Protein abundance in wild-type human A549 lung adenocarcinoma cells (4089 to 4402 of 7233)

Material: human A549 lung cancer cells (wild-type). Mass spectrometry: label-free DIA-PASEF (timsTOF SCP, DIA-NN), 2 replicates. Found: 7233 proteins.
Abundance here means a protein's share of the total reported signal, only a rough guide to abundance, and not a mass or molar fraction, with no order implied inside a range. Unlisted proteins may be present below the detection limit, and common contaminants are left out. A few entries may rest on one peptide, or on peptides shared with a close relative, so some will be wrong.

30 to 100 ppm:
Copper-transporting ATPase 1 (ATP7A) [Q04656]; Pre-mRNA-splicing factor SPF27 (BCAS2) [O75934]; Transcription factor TFIIIB component B'' homolog (BDP1) [A6H8Y1]; Protein bicaudal C homolog 1 (BICC1) [Q9H694]; Bromodomain-containing protein 4 (BRD4) [O60885]; C2 domain-containing protein 5 (C2CD5) [Q86YS7]; Calcium/calmodulin-dependent protein kinase type 1 (CAMK1) [Q14012]; T-complex protein 1 subunit zeta-2 (CCT6B) [Q92526]; CD99 antigen (CD99) [P14209]; Centromere-associated protein E (CENPE) [Q02224]; Conserved oligomeric Golgi complex subunit 1 (COG1) [Q8WTW3]; Coronin-1A (CORO1A) [P31146]; Casein kinase I isoform gamma-3 (CSNK1G3) [Q9Y6M4]; CUE domain-containing protein 1 (CUEDC1) [Q9NWM3]; Deoxycytidylate deaminase (DCTD) [P32321]; 2-oxoadipate dehydrogenase complex component E1 (DHTKD1) [Q96HY7]; Dual specificity protein phosphatase 12 (DUSP12) [Q9UNI6]; Protein 4.1 (EPB41) [P11171]; Epsin-2 (EPN2) [O95208].
Epidermal growth factor receptor substrate 15 (EPS15) [P42566]; Exocyst complex component 6 (EXOC6) [Q8TAG9]; Oxaloacetate tautomerase FAHD1, mitochondrial (FAHD1) [Q6P587]; Protein FAM98A (FAM98A) [Q8NCA5]; Intron Large complex component GCFC2 (GCFC2) [P16383]; Lysophospholipase D GDPD1 (GDPD1) [Q8N9F7]; Protein IMPACT (IMPACT) [Q9P2X3]; E3 ubiquitin-protein ligase Itchy homolog (ITCH) [Q96J02]; Kinesin-like protein KIF13A (KIF13A) [Q9H1H9]; Kinesin-like protein KIF2B (KIF2B) [Q8N4N8]; Lethal(2) giant larvae protein homolog 1 (LLGL1) [Q15334]; Acyl-CoA:lysophosphatidylglycerol acyltransferase 1 (LPGAT1) [Q92604]; Mitogen-activated protein kinase kinase kinase kinase 3 (MAP4K3) [Q8IVH8]; 7SK snRNA methylphosphate capping enzyme (MEPCE) [Q7L2J0]; 12S rRNA N(4)-cytidine methyltransferase METTL15 (METTL15) [A6NJ78]; tRNA N(3)-cytidine methyltransferase METTL2A (METTL2A) [Q96IZ6]; Protein AF1q (MLLT11) [Q13015]; Target of rapamycin complex subunit LST8 (MLST8) [Q9BVC4]; Myocardin-related transcription factor B (MRTFB) [Q9ULH7].
Unconventional myosin-IXb (MYO9B) [Q13459]; ATP-dependent (S)-NAD(P)H-hydrate dehydratase (NAXD) [Q8IW45]; Adaptin ear-binding coat-associated protein 2 (NECAP2) [Q9NVZ3]; Oxysterol-binding protein-related protein 3 (OSBPL3) [Q9H4L5]; OTU domain-containing protein 4 (OTUD4) [Q01804]; 4'-phosphopantetheine phosphatase (PANK4) [Q9NVE7]; Pleckstrin homology-like domain family B member 2 (PHLDB2) [Q86SQ0]; Polymerase delta-interacting protein 3 (POLDIP3) [Q9BY77]; DNA-directed RNA polymerases I, II, and III subunit RPABC5 (POLR2L) [P62875]; Protein phosphatase 1H (PPM1H) [Q9ULR3]; Serine/threonine-protein phosphatase 2A 56 kDa regulatory subunit gamma isoform (PPP2R5C) [Q13362]; U4/U6 small nuclear ribonucleoprotein Prp4 (PRPF4) [O43172]; Receptor-type tyrosine-protein phosphatase mu (PTPRM) [P28827]; Receptor expression-enhancing protein 6 (REEP6) [Q96HR9]; Serine incorporator 1 (SERINC1) [Q9NRX5]; Sedoheptulokinase (SHPK) [Q9UHJ6]; SLIT-ROBO Rho GTPase-activating protein 1 (SRGAP1) [Q7Z6B7]; Threonine synthase-like 1 (THNSL1) [Q8IYQ7]; Transmembrane protein 145 (TMEM145) [Q8NBT3].
Transmembrane protein 231 (TMEM231) [Q9H6L2]; tRNA (guanine(26)-N(2))-dimethyltransferase (TRMT1) [Q9NXH9]; Tetratricopeptide repeat protein 27 (TTC27) [Q6P3X3]; Ubiquitin-conjugating enzyme E2 E1 (UBE2E1) [P51965]; Ubiquitin conjugation factor E4 B (UBE4B) [O95155]; Regulator of nonsense transcripts 3B (UPF3B) [Q9BZI7]; Uracil phosphoribosyltransferase homolog (UPRT) [Q96BW1]; Vacuolar protein sorting-associated protein 52 homolog (VPS52) [Q8N1B4]; E3 ubiquitin-protein ligase XIAP (XIAP) [P98170]; 5'-3' exoribonuclease 1 (XRN1) [Q8IZH2]; Centromere/kinetochore protein zw10 homolog (ZW10) [O43264].

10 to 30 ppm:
Aladin (AAAS) [Q9NRG9]; Acetoacetyl-CoA synthetase (AACS) [Q86V21]; Lysosomal cobalamin transporter ABCD4 (ABCD4) [O14678]; (Lyso)-N-acylphosphatidylethanolamine lipase (ABHD4) [Q8TB40]; Actin-binding LIM protein 1 (ABLIM1) [O14639]; Isobutyryl-CoA dehydrogenase, mitochondrial (ACAD8) [Q9UKU7]; Acyl-coenzyme A thioesterase 1 (ACOT1) [Q86TX2]; Lysosomal acid phosphatase (ACP2) [P11117]; Protein argonaute-3 (AGO3) [Q9H9G7]; Ferroptosis suppressor protein 1 (AIFM2) [Q9BRQ8]; LIM domain-containing protein ajuba (AJUBA) [Q96IF1]; A-kinase anchor protein 10, mitochondrial (AKAP10) [O43572]; A-kinase anchor protein 11 (AKAP11) [Q9UKA4]; GDP-Man:Man(3)GlcNAc(2)-PP-Dol alpha-1,2-mannosyltransferase (ALG11) [Q2TAA5]; Anaphase-promoting complex subunit 2 (ANAPC2) [Q9UJX6]; Serine/threonine-protein phosphatase 6 regulatory ankyrin repeat subunit A (ANKRD28) [O15084]; AP-3 complex subunit sigma-2 (AP3S2) [P59780]; Methylthioribulose-1-phosphate dehydratase (APIP) [Q96GX9]; Rho guanine nucleotide exchange factor 18 (ARHGEF18) [Q6ZSZ5]; ADP-ribosylation factor-like protein 1 (ARL1) [P40616]; Arylsulfatase B (ARSB) [P15848]; ASNSD1 upstream open reading frame protein (ASDURF) [L0R819]; ATPase family AAA domain-containing protein 3C (ATAD3C) [Q5T2N8]; Sodium/potassium-transporting ATPase subunit alpha-3 (ATP1A3) [P13637]; ATPase inhibitor, mitochondrial (ATP5IF1) [Q9UII2]; V-type proton ATPase subunit S1 (ATP6AP1) [Q15904]; V-type proton ATPase subunit F (ATP6V1F) [Q16864]; Ataxin-1-like (ATXN1L) [P0C7T5]; Cell death regulator Aven (AVEN) [Q9NQS1].
BAR/IMD domain-containing adapter protein 2 (BAIAP2) [Q9UQB8]; Breast cancer anti-estrogen resistance protein 3 (BCAR3) [O75815]; Protein bicaudal D homolog 2 (BICD2) [Q8TD16]; Bridging integrator 2 (BIN2) [Q9UBW5]; Dual E2 ubiquitin-conjugating enzyme/E3 ubiquitin-protein ligase BIRC6 (BIRC6) [Q9NR09]; Protein C10 (C12orf57) [Q99622]; Uncharacterized protein C19orf44 (C19orf44) [Q9H6X5]; Uncharacterized protein C1orf122 (C1orf122) [Q6ZSJ8]; Uncharacterized protein C1orf198 (C1orf198) [Q9H425]; Calcium/calmodulin-dependent protein kinase type 1D (CAMK1D) [Q8IU85]; Protein CASC3 (CASC3) [O15234]; 3-oxoacyl-[acyl-carrier-protein] reductase (CBR4) [Q8N4T8]; Coiled-coil domain-containing protein 86 (CCDC86) [Q9H6F5]; Cyclin-D1-binding protein 1 (CCNDBP1) [O95273]; Cell division cycle protein 27 homolog (CDC27) [P30260]; Pre-mRNA-processing factor 17 (CDC40) [O60508]; Cyclin-dependent kinase 16 (CDK16) [Q00536]; Cyclin-dependent kinase 17 (CDK17) [Q00537]; Cyclin-dependent kinase 7 (CDK7) [P50613]; Centromere protein V (CENPV) [Q7Z7K6]; Centrosomal protein of 76 kDa (CEP76) [Q8TAP6]; Ceramide synthase 6 (CERS6) [Q6ZMG9]; Putative coiled-coil-helix-coiled-coil-helix domain-containing protein CHCHD2P9, mitochondrial (CHCHD2P9) [Q5T1J5]; Cholinephosphotransferase 1 (CHPT1) [Q8WUD6]; Calcium and integrin-binding protein 1 (CIB1) [Q99828]; Protein CMSS1 (CMSS1) [Q9BQ75]; Collagen alpha-1(I) chain (COL1A1) [P02452]; COMM domain-containing protein 3 (COMMD3) [Q9UBI1]; Ubiquinone biosynthesis monooxygenase COQ6, mitochondrial (COQ6) [Q9Y2Z9].
Cytochrome c oxidase subunit 6A1, mitochondrial (COX6A1) [P12074]; Cleavage and polyadenylation specificity factor subunit 1 (CPSF1) [Q10570]; Peroxisomal carnitine O-octanoyltransferase (CROT) [Q9UKG9]; Cartilage-associated protein (CRTAP) [O75718]; Cytokine receptor common subunit beta (CSF2RB) [P32927]; Casein kinase I isoform gamma-1 (CSNK1G1) [Q9HCP0]; Putative cTAGE family member 3 (CTAGE3P) [Q8IX95]; RNA polymerase-associated protein CTR9 homolog (CTR9) [Q6PD62]; Procathepsin L (CTSL) [P07711]; Spliceosome-associated protein CWC27 homolog (CWC27) [Q6UX04]; Lariat debranching enzyme (DBR1) [Q9UK59]; DDB1- and CUL4-associated factor 1 (DCAF1) [Q9Y4B6]; ATP-dependent DNA helicase DDX11 (DDX11) [Q96FC9]; ATP-dependent RNA helicase DDX18 (DDX18) [Q9NVP1]; ATP-dependent RNA helicase DDX19B (DDX19B) [Q9UMR2]; ATP-dependent RNA helicase DDX54 (DDX54) [Q8TDD1]; DENN domain-containing protein 4C (DENND4C) [Q5VZ89]; Delta(24)-sterol reductase (DHCR24) [Q15392]; Protein kintoun (DNAAF2) [Q9NVR5]; DnaJ homolog subfamily B member 6 (DNAJB6) [O75190]; Dolichol kinase (DOLK) [Q9UPQ8]; Endonuclease/exonuclease/phosphatase family domain-containing protein 1 (EEPD1) [Q7L9B9]; Eukaryotic translation initiation factor 4E type 2 (EIF4E2) [O60573]; Elongator complex protein 4 (ELP4) [Q96EB1]; ER membrane protein complex subunit 10 (EMC10) [Q5UCC4]; Mitochondrial enolase superfamily member 1 (ENOSF1) [Q7L5Y1]; EGF domain-specific O-linked N-acetylglucosamine transferase (EOGT) [Q5NDL2]; Electron transfer flavoprotein-ubiquinone oxidoreductase, mitochondrial (ETFDH) [Q16134]; Exosome complex component RRP4 (EXOSC2) [Q13868].
Exosome complex component RRP42 (EXOSC7) [Q15024]; Exostosin-like 3 (EXTL3) [O43909]; F-box only protein 17 (FBXO17) [Q96EF6]; F-box/WD repeat-containing protein 9 (FBXW9) [Q5XUX1]; F-BAR domain only protein 1 (FCHO1) [O14526]; Ribitol 5-phosphate transferase FKRP (FKRP) [Q9H9S5]; Forkhead box protein P4 (FOXP4) [Q8IVH2]; FERM domain-containing protein 4A (FRMD4A) [Q9P2Q2]; Protein furry homolog (FRY) [Q5TBA9]; Galactose-1-phosphate uridylyltransferase (GALT) [P07902]; Transcriptional repressor p66-beta (GATAD2B) [Q8WXI9]; Glycine dehydrogenase (decarboxylating), mitochondrial (GLDC) [P23378]; Glutaredoxin-related protein 5, mitochondrial (GLRX5) [Q86SX6]; Guanine nucleotide-binding protein-like 3-like protein (GNL3L) [Q9NVN8]; Golgi SNAP receptor complex member 2 (GOSR2) [O14653]; Integral membrane protein GPR180 (GPR180) [Q86V85]; Growth factor receptor-bound protein 10 (GRB10) [Q13322]; GrpE protein homolog 2, mitochondrial (GRPEL2) [Q8TAA5]; 5-taurinomethyluridine-[tRNA] synthase subunit GTPB3, mitochondrial (GTPBP3) [Q969Y2]; Histone deacetylase 4 (HDAC4) [P56524]; HEAT repeat-containing protein 1 (HEATR1) [Q9H583]; HEAT repeat-containing protein 5B (HEATR5B) [Q9P2D3]; Helicase POLQ-like (HELQ) [Q8TDG4]; Heterogeneous nuclear ribonucleoprotein L-like (HNRNPLL) [Q8WVV9]; Heat shock factor protein 2 (HSF2) [Q03933]; Intercellular adhesion molecule 1 (ICAM1) [P05362]; Protein Red (IK) [Q13123]; Phosphatidylinositol 3,4,5-trisphosphate 5-phosphatase 2 (INPPL1) [O15357]; Integrator complex subunit 3 (INTS3) [Q68E01].
Interferon regulatory factor 2-binding protein 2 (IRF2BP2) [Q7Z5L9]; Kinesin-like protein KIF13B (KIF13B) [Q9NQT8]; Kinesin-like protein KIF18A (KIF18A) [Q8NI77]; Chromosome-associated kinesin KIF4A (KIF4A) [O95239]; Kinesin-like protein KIF7 (KIF7) [Q2M1P5]; LINE-1 retrotransposable element ORF1 protein (L1RE1) [Q9UN81]; Ribosomal biogenesis protein LAS1L (LAS1L) [Q9Y4W2]; Leukocyte receptor cluster member 1 (LENG1) [Q96BZ8]; LIM and senescent cell antigen-like-containing domain protein 1 (LIMS1) [P48059]; E3 ubiquitin-protein ligase LRSAM1 (LRSAM1) [Q6UWE0]; U6 snRNA-associated Sm-like protein LSm8 (LSM8) [O95777]; Lymphocyte antigen 75 (LY75) [O60449]; E3 ubiquitin-protein transferase MAEA (MAEA) [Q7L5Y9]; Beta-mannosidase (MANBA) [O00462]; Methyl-CpG-binding protein 2 (MECP2) [P51608]; Protein-L-histidine N-pros-methyltransferase (METTL9) [Q9H1A3]; Mitochondrial ribosome and complex I assembly factor AltMIEF1 (MIEF1) [L0R8F8]; Motile sperm domain-containing protein 2 (MOSPD2) [Q8NHP6]; Multiple PDZ domain protein (MPDZ) [O75970]; Large ribosomal subunit protein mL51 (MRPL51) [Q4U2R6]; NADH-ubiquinone oxidoreductase chain 1 (MT-ND1) [P03886]; Mevalonate kinase (MVK) [Q03426]; Myogenic factor 6 (MYF6) [P23409]; Unconventional myosin-Vc (MYO5C) [Q9NQX4]; Condensin complex subunit 1 (NCAPD2) [Q15021]; Nuclear receptor coactivator 7 (NCOA7) [Q8NI08]; Protein NDRG3 (NDRG3) [Q9UGV2]; Magnesium transporter NIPA1 (NIPA1) [Q7RTP0]; Normal mucosa of esophagus-specific gene 1 protein (NMES1) [Q9C002].
Diphosphoinositol polyphosphate phosphohydrolase 3-beta (NUDT11) [Q96G61]; Bis(5'-nucleosyl)-tetraphosphatase [asymmetrical] (NUDT2) [P50583]; Numb-like protein (NUMBL) [Q9Y6R0]; Nuclear pore complex protein Nup155 (NUP155) [O75694]; ADP-ribose glycohydrolase OARD1 (OARD1) [Q9Y530]; Protein OS-9 (OS9) [Q13438]; Esterase OVCA2 (OVCA2) [Q8WZ82]; Lymphokine-activated killer T-cell-originated protein kinase (PBK) [Q96KB5]; PCI domain-containing protein 2 (PCID2) [Q5JVF3]; Pericentriolar material 1 protein (PCM1) [Q15154]; Programmed cell death protein 5 (PDCD5) [O14737]; Retinal rod rhodopsin-sensitive cGMP 3',5'-cyclic phosphodiesterase subunit delta (PDE6D) [O43924]; Polyhomeotic-like protein 2 (PHC2) [Q8IXK0]; Phosphorylase b kinase regulatory subunit alpha, skeletal muscle isoform (PHKA1) [P46020]; GPI ethanolamine phosphate transferase 3, catalytic subunit (PIGO) [Q8TEQ8]; Phosphatidylinositol 4-phosphate 3-kinase C2 domain-containing subunit beta (PIK3C2B) [O00750]; Plakophilin-2 (PKP2) [Q99959]; Pleiotropic regulator 1 (PLRG1) [O43660]; Paraneoplastic antigen Ma2 (PNMA2) [Q9UL42]; DNA-directed RNA polymerase I subunit RPA43 (POLR1F) [Q3B726]; DNA-directed RNA polymerase III subunit RPC3 (POLR3C) [Q9BUI4]; Serum paraoxonase/lactonase 3 (PON3) [Q15166]; PRA1 family protein 2 (PRAF2) [O60831]; 5'-AMP-activated protein kinase catalytic subunit alpha-2 (PRKAA2) [P54646]; cAMP-dependent protein kinase catalytic subunit beta (PRKACB) [P22694]; Proline and serine-rich protein 2 (PROSER2) [Q86WR7]; Prosaposin (PSAP) [P07602]; Pumilio homolog 3 (PUM3) [Q15397]; Dihydropteridine reductase (QDPR) [P09417].
Queuine tRNA-ribosyltransferase accessory subunit 2 (QTRT2) [Q9H974]; Ras-related protein Rab-9B (RAB9B) [Q9NP90]; Rab5 GDP/GTP exchange factor (RABGEF1) [Q9UJ41]; Rap1 GTPase-activating protein 1 (RAP1GAP) [P47736]; Ras-related protein Rap-2c (RAP2C) [Q9Y3L5]; Ribonucleoprotein PTB-binding 1 (RAVER1) [Q8IY67]; RanBP-type and C3HC4-type zinc finger-containing protein 1 (RBCK1) [Q9BYM8]; Pre-mRNA-splicing factor RBM22 (RBM22) [Q9NW64]; E3 ubiquitin-protein ligase RBX1 (RBX1) [P62877]; Retinol dehydrogenase 10 (RDH10) [Q8IZV5]; RNA exonuclease 5 (REXO5) [Q96IC2]; Replication factor C subunit 4 (RFC4) [P35249]; RAB7A-interacting MON1-CCZ1 complex subunit 1 (RIMOC1) [A6NDU8]; Serine/threonine-protein kinase RIO1 (RIOK1) [Q9BRS2]; E3 ubiquitin-protein ligase RNF113A (RNF113A) [O15541]; Large ribosomal subunit protein eL38 (RPL38) [P63173]; Ribonuclease P protein subunit p25 (RPP25) [Q9BUL9]; Regulation of nuclear pre-mRNA domain-containing protein 2 (RPRD2) [Q5VT52]; Ribosomal protein S6 kinase beta-2 (RPS6KB2) [Q9UBS0]; Regulatory-associated protein of mTOR (RPTOR) [Q8N122]; Radical S-adenosyl methionine domain-containing protein 1, mitochondrial (RSAD1) [Q9HA92]; SAP30-binding protein (SAP30BP) [Q9UHR5]; Histone deacetylase complex subunit SAP30L (SAP30L) [Q9HAJ7]; Protein transport protein Sec24D (SEC24D) [O94855]; Sphingosine-1-phosphate phosphatase 1 (SGPP1) [Q9BX95]; N-sulphoglucosamine sulphohydrolase (SGSH) [P51688]; Equilibrative nucleoside transporter 1 (SLC29A1) [Q99808]; Proton-coupled zinc antiporter SLC30A9, mitochondrial (SLC30A9) [Q6PML9]; Mothers against decapentaplegic homolog 4 (SMAD4) [Q13485].
Protein SON (SON) [P18583]; Protein phosphatase Slingshot homolog 3 (SSH3) [Q8TE77]; STE20-related kinase adapter protein alpha (STRADA) [Q7RTN6]; Syntaxin-3 (STX3) [Q13277]; Supervillin (SVIL) [O95425]; Synergin gamma (SYNRG) [Q9UMZ2]; Protein TANC2 (TANC2) [Q9HCD6]; Tax1-binding protein 1 (TAX1BP1) [Q86VP1]; TBC1 domain family member 13 (TBC1D13) [Q9NVG8]; V-type proton ATPase 116 kDa subunit a 3 (TCIRG1) [Q13488]; TGF-beta receptor type-1 (TGFBR1) [P36897]; tRNA (32-2'-O)-methyltransferase regulator THADA (THADA) [Q6YHU6]; THO complex subunit 2 (THOC2) [Q8NI27]; Thiamine-triphosphatase (THTPA) [Q9BU02]; Tensin-4 (TNS4) [Q8IZW8]; Torsin-3A (TOR3A) [Q9H497]; Tumor necrosis factor receptor type 1-associated DEATH domain protein (TRADD) [Q15628]; Trafficking protein particle complex subunit 6B (TRAPPC6B) [Q86SZ2]; Tripartite motif-containing protein 26 (TRIM26) [Q12899]; E3 ubiquitin-protein ligase TRIM65 (TRIM65) [Q6PJ69]; Triple functional domain protein (TRIO) [O75962]; tRNA (adenine(58)-N(1))-methyltransferase, mitochondrial (TRMT61B) [Q9BVS5]; Tuberin (TSC2) [P49815]; Tetratricopeptide repeat protein 21B (TTC21B) [Q7Z4L5]; Terminal uridylyltransferase 7 (TUT7) [Q5VYS8]; Thioredoxin-like protein 4A (TXNL4A) [P83876]; S-adenosyl-L-methionine-dependent tRNA 4-demethylwyosine synthase TYW1 (TYW1) [Q9NV66]; E3 ubiquitin-protein ligase UBR5 (UBR5) [O95071]; Ubiquinol-cytochrome c reductase complex assembly factor 5 (UQCC5) [Q8WVI0].
Unhealthy ribosome biogenesis protein 2 homolog (URB2) [Q14146]; VPS35 endosomal protein-sorting factor-like (VPS35L) [Q7Z3J2]; Serine/threonine-protein kinase VRK1 (VRK1) [Q99986]; WW domain-containing adapter protein with coiled-coil (WAC) [Q9BTA9]; WD repeat and FYVE domain-containing protein 1 (WDFY1) [Q8IWB7]; WD repeat-containing protein 7 (WDR7) [Q9Y4E6]; WD repeat-containing protein 70 (WDR70) [Q9NW82]; Exportin-4 (XPO4) [Q9C0E2]; YLP motif-containing protein 1 (YLPM1) [P49750]; YTH domain-containing family protein 2 (YTHDF2) [Q9Y5A9]; Probable palmitoyltransferase ZDHHC24 (ZDHHC24) [Q6UX98]; DBIRD complex subunit ZNF326 (ZNF326) [Q5BKZ1]; Zinc finger protein 346 (ZNF346) [Q9UL40]; Zinc finger HIT domain-containing protein 2 (ZNHIT2) [Q9UHR6].